Title: Danio rerio lpp (LIM domain containing preferred translocation partner in lipoma)

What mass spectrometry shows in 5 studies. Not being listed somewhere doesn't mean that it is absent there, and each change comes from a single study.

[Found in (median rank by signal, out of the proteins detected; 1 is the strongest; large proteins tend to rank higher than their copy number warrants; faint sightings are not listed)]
- PAC2 cells: #1100 of 6400 (1 study)
- heart: #560 of 1200 (1 study)
- atrium: #1900 of 5300 (1 study)
- larval trunk: #2000 of 5700 (1 study)
- ventricle: #2000 of 5000 (1 study)
- liver: #2300 of 5200 (1 study)

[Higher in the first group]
- day 28 (late stationary phase) vs day 4 (early exponential phase) — zebrafish PAC2 embryonic cell line cultured cells — 1.9× (n=3)
- day 18 (early stationary phase) vs day 7 (mid-exponential phase) — zebrafish PAC2 embryonic cell line cultured cells — 1.7× (n=3)